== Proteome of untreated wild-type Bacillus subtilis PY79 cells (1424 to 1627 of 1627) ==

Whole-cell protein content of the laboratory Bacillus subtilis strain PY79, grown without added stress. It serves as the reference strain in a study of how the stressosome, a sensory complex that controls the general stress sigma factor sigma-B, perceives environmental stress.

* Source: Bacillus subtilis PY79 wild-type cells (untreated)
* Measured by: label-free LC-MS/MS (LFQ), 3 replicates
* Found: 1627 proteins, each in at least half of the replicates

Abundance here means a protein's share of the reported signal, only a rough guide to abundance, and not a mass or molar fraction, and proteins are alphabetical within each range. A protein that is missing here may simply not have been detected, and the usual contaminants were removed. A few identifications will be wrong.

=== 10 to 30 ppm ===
gene name	protein id	name
acuA	P39065	Acetoin utilization protein AcuA
addB	P23477	ATP-dependent helicase/deoxyribonuclease subunit B
aimA	Q45577	Glutamate/serine transporter AimA
albA	P71011	Antilisterial bacteriocin subtilosin biosynthesis protein AlbA
araR	P96711	Arabinose metabolism transcriptional repressor
argG	O34347	Argininosuccinate synthase
artM	P54537	Arginine transport ATP-binding protein ArtM
artP	P54535	Arginine-binding extracellular protein ArtP
bceA	O34697	Bacitracin export ATP-binding protein BceA
bglC	P42403	Aryl-phospho-beta-D-glucosidase BglC
bsaA	P52035	Glutathione peroxidase homolog BsaA
ccrZ	C0SPC1	Cell cycle regulator CcrZ
clsA	P71040	Major cardiolipin synthase ClsA
coaA	P54556	Pantothenate kinase
cobB	O07595	NAD-dependent protein deacetylase
comP	Q99027	Sensor histidine kinase ComP
cssR	O32192	Transcriptional regulatory protein CssR
cysI	O32213	Sulfite reductase [NADPH] hemoprotein beta-component
cysJ	O32214	Sulfite reductase [NADPH] flavoprotein alpha-component
dabA	O34688	Probable inorganic carbon transporter subunit DabA
divIB	P16655	Cell division protein DivIB
dnaB	P07908	Replicative helicase loading/DNA remodeling protein DnaB
dnaE	O34623	DNA polymerase III subunit alpha
exoA	P37454	Exodeoxyribonuclease
fadH	O34717	Probable 2,4-dienoyl-CoA reductase [(2E)-enoyl-CoA-producing]
fliH	P23449	Probable flagellar assembly protein FliH
fliI	P23445	Flagellum-specific ATP synthase
fliM	P23453	Flagellar motor switch protein FliM
fni	P50740	Isopentenyl-diphosphate delta-isomerase
gamP	P39816	PTS system glucosamine-specific EIICBA component
ganR	O07008	HTH-type transcriptional regulator GanR
gbsB	P71017	Choline dehydrogenase
gcvPA	P54376	Probable glycine dehydrogenase (decarboxylating) subunit 1
gntR	P10585	Gluconate operon transcriptional repressor
helD	O32215	DNA helicase IV
ilvA	P37946	L-threonine dehydratase biosynthetic IlvA
ilvD	P51785	Dihydroxy-acid dehydratase
iolD	P42415	3D-(3,5/4)-trihydroxycyclohexane-1,2-dione hydrolase
iolG	P26935	Inositol 2-dehydrogenase/D-chiro-inositol 3-dehydrogenase
katE	P42234	Catalase-2
kduI	P50843	4-deoxy-L-threo-5-hexosulose-uronate ketol-isomerase
ldh	P13714	L-lactate dehydrogenase
liaR	O32197	Transcriptional regulatory protein LiaR
lrpA	P96652	HTH-type transcriptional regulator LrpA
lytD	P39848	Beta-N-acetylglucosaminidase
maeA	P45868	NAD-dependent malic enzyme 2
metE	P80877	5-methyltetrahydropteroyltriglutamate--homocysteine methyltransferase
mhqD	O34842	Putative hydrolase MhqD
motB	P28612	Motility protein B
mprF	C0H3X7	Phosphatidylglycerol lysyltransferase
mrpC	O05260	Na(+)/H(+) antiporter subunit C
mrpG	O05227	Na(+)/H(+) antiporter subunit G
mtlR	P96574	Transcriptional regulator MtlR
mtrA	Q797A7	Methylthioribose transporter
nagB	O35000	Glucosamine-6-phosphate deaminase 1
nucA	P12667	DNA-entry nuclease
ogt	P11742	Methylated-DNA--protein-cysteine methyltransferase, constitutive
opuCA	O34992	Glycine betaine/carnitine/choline transport ATP-binding protein OpuCA
pbpH	Q796K8	Penicillin-binding protein H
pksS	O31785	Polyketide biosynthesis cytochrome P450 PksS
pnbA	P37967	Para-nitrobenzyl esterase
priA	P94461	Replication restart protein PriA
pstS	P46338	Phosphate-binding protein PstS
qcrA	P46911	Menaquinol:cytochrome c reductase iron-sulfur subunit
qcrB	P46912	Menaquinol:cytochrome c reductase cytochrome b subunit
queG	P97030	Epoxyqueuosine reductase
rapC	P94415	Regulatory protein RapC
rapG	O32294	Regulatory protein RapG
rapJ	O34327	Response regulator aspartate phosphatase J
rbsR	P36944	Ribose operon repressor
recU	P39792	Holliday junction resolvase RecU
ribE	P16440	Riboflavin synthase
rocR	P38022	Transcriptional activator RocR
rsbRD	P54504	RsbT co-antagonist protein RsbRD
sacA	P07819	Sucrose-6-phosphate hydrolase
sacT	P26212	SacPA operon antiterminator
sat	O34764	Sulfate adenylyltransferase
sbcD	P23479	Nuclease SbcCD subunit D
skfB	O31423	Sporulation killing factor maturation protein SkfB
sspB	P04832	Small, acid-soluble spore protein B
tagA	P27620	N-acetylglucosaminyldiphosphoundecaprenol N-acetyl-beta-D-mannosaminyltransferase
tcyP	P54596	L-cystine uptake protein TcyP
tilS	P37563	tRNA(Ile)-lysidine synthase
tyrS2	P25151	Tyrosine--tRNA ligase 2
uvrC	P14951	UvrABC system protein C
xkdF	P54326	Phage-like element PBSX protein XkdF
xkdG	P54327	Putative prophage capsid protein XkdG
yacP	P37574	Uncharacterized protein YacP
ybfK	O31452	Carboxylesterase YbfK
ybzH	C0H3S9	Uncharacterized HTH-type transcriptional regulator YbzH
ycgE	O31472	Uncharacterized HTH-type transcriptional regulator YcgE
ycgL	P94389	Uncharacterized protein YcgL
ydaB	P96575	Putative acyl--CoA ligase YdaB
ydbI	P96604	Putative transport protein YdbI
ydbT	P96616	UPF0699 transmembrane protein YdbT
ydeI	P96666	Uncharacterized protein YdeI
ydhK	O05503	Uncharacterized protein YdhK
ydjA	O34303	Type II restriction enzyme BsuMI component YdjA
ydjH	O35004	UPF0603 protein YdjH
ydjP	O34592	AB hydrolase superfamily protein YdjP
yfhB	O31570	Uncharacterized isomerase YfhB
yfhO	O31582	Uncharacterized protein YfhO
yfiR	O31560	Uncharacterized HTH-type transcriptional regulator YfiR
yhfF	O07604	Uncharacterized protein YhfF
yhxA	P33189	Uncharacterized aminotransferase YhxA
yisP	O06728	Farnesyl diphosphate phosphatase YisP
yitS	P70945	DegV domain-containing protein YitS
yjbO	O31613	Uncharacterized RNA pseudouridine synthase YjbO
yjcD	O31626	Putative ATP-dependent DNA helicase YjcD
yjzH	C0H3Z2	Uncharacterized protein YjzH
ykyA	P21884	Uncharacterized lipoprotein YkyA
yncB	P94492	Endonuclease YncB
ypiB	P54390	UPF0302 protein YpiB
ypiP	P54171	Uncharacterized protein YpiP
yplP	P54156	Putative sigma L-dependent transcriptional regulator YplP
ypmR	P40766	Uncharacterized protein YpmR
yppF	P50834	Uncharacterized protein YppF
yqiK	P54527	Uncharacterized protein YqiK
yqiR	P54529	Putative sigma L-dependent transcriptional regulator YqiR
yrbC	P94447	Probable transcriptional regulatory protein YrbC
yrzA	O32030	Uncharacterized protein YrzA
yshE	P94546	UPF0719 transmembrane protein YshE
yszB	P21204	UPF0735 ACT domain-containing protein YszB
ythP	O34977	Uncharacterized ABC transporter ATP-binding protein YthP
ytkK	O34308	Putative oxidoreductase YtkK
ytoI	O34921	Uncharacterized protein YtoI
ytrA	O34712	HTH-type transcriptional repressor YtrA
ytzB	O32065	Uncharacterized protein YtzB
yuaD	O32079	Putative metal-sulfur cluster biosynthesis proteins YuaD
yubA	O32086	Putative transport protein YubA
yueF	O32095	Putative transport protein YueF
yuiF	O32105	Putative amino acid transporter YuiF
yuxG	P40747	Uncharacterized oxidoreductase YuxG
yuxH	P14203	Uncharacterized protein YuxH
yuzD	O32118	Putative disulfide oxidoreductase YuzD
yvaG	O32229	Uncharacterized oxidoreductase YvaG
yvbW	O32257	Uncharacterized amino acid permease YvbW
yvdC	O32263	Uncharacterized protein YvdC
yvgK	O32207	Uncharacterized protein YvgK
yvsH	O32204	Putative arginine/ornithine antiporter
yvyC	P39737	Uncharacterized protein YvyC
yvyF	P39807	Uncharacterized protein YvyF
ywcC	P39601	Uncharacterized HTH-type transcriptional regulator YwcC
ywgB	P71047	Putative HTH-type transcriptional regulator YwgB
ywqD	P96716	Tyrosine-protein kinase YwqD
yxdJ	P42421	Transcriptional regulatory protein YxdJ
yxeM	P54952	Probable amino-acid-binding protein YxeM
yxiE	P42297	Universal stress protein YxiE
yxjL	P55184	Uncharacterized transcriptional regulatory protein YxjL
yyaK	P37513	Uncharacterized protein YyaK
yycI	Q45612	Two-component system WalR/WalK regulatory protein YycI
yydI	Q45593	Probable peptide export ATP-binding protein YydI
zosA	O31688	Zinc-transporting ATPase

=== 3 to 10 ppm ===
gene name	accession	protein name
acoA	O31404	Acetoin:2,6-dichlorophenolindophenol oxidoreductase subunit alpha
acpS	P96618	Holo-[acyl-carrier-protein] synthase
darB	O31698	Cyclic di-AMP receptor B
fra	Q797E6	Intracellular iron chaperone frataxin
galM	P39840	Aldose 1-epimerase
katX	P94377	Catalase X
leuB	P05645	3-isopropylmalate dehydrogenase
malK	O05250	Sensor histidine kinase MalK
mreD	Q01467	Rod shape-determining protein MreD
natA	P46903	ABC transporter ATP-binding protein NatA
ohrB	P80242	Organic hydroperoxide resistance protein OhrB
padC	O07006	Phenolic acid decarboxylase PadC
pbpE	P32959	Penicillin-binding protein 4*
resB	P35161	Cytochrome c biogenesis protein ResB
rnhA	P54162	14.7 kDa ribonuclease H-like protein
rocE	P39137	Amino-acid permease RocE
tenA	P25052	Aminopyrimidine aminohydrolase
thiG	O31618	Thiazole synthase
thiN	O34664	Thiamine pyrophosphokinase
ycbL	P42244	Uncharacterized transcriptional regulatory protein YcbL
yceB	O34504	Uncharacterized protein YceB
yddR	P96655	UPF0173 protein YddR
ydfF	P96683	Uncharacterized HTH-type transcriptional regulator YdfF
yebA	P94476	Uncharacterized protein YebA
yflT	P80241	General stress protein 17M
yhaZ	O07541	Uncharacterized protein YhaZ
yhcG	P54591	Uncharacterized ABC transporter ATP-binding protein YhcG
yhdN	P80874	Aldo-keto reductase YhdN
yhxD	P40398	Uncharacterized oxidoreductase YhxD
yitH	O06743	Uncharacterized N-acetyltransferase YitH
yjbC	O31601	Putative acetyltransferase YjbC
yjgD	O34681	Uncharacterized protein YjgD
ylbC	O34586	Uncharacterized membrane protein YlbC
ylxF	P23454	FlaA locus 22.9 kDa protein
yneK	P45711	Membrane protein YneK
yoeA	O34474	Probable multidrug resistance protein YoeA
yozI	O31838	Uncharacterized protein YozI
yuxL	P39839	Uncharacterized peptidase YuxL
yvaQ	O32239	Putative sensory transducer protein YvaQ
ywcH	P39606	Uncharacterized protein YwcH
ywrF	O05220	Uncharacterized protein YwrF
ywzH	C0H3T3	Uncharacterized membrane protein YwzH
yxiD	P42296	Toxin YxiD
yybG	P37497	Uncharacterized protein YybG

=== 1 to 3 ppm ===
gene name	accession	protein
acsA	P39062	Acetyl-coenzyme A synthetase
fhuG	P49937	Iron(3+)-hydroxamate import system permease protein FhuG
gspA	P25148	General stress protein A
yisK	O06724	Oxaloacetate tautomerase YisK
yjgC	O34720	Probable oxidoreductase YjgC
yocK	P80872	General stress protein 16O
yvrE	O34940	Putative sugar lactone lactonase YvrE